# SPBC11C11.10 (tRNA pseudouridine synthase 4), Schizosaccharomyces pombe

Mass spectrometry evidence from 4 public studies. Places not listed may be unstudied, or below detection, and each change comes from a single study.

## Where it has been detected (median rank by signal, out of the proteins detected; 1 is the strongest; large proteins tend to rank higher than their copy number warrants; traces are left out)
* cultured cells	no. 1700 of 3000 (2 studies, 1600 to 1800)

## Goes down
* thiamine (3 h, slp1 repression) vs no thiamine (3 h) [fission yeast p41-nmt1:slp1 cells grown in EMM]: 1.5x (n=4)
* phosphate starvation for 12 h vs phosphate-replete medium [culture medium of Schizosaccharomyces pombe cells grown in defined synthetic medium for 12 h]: 1.9x (n=3)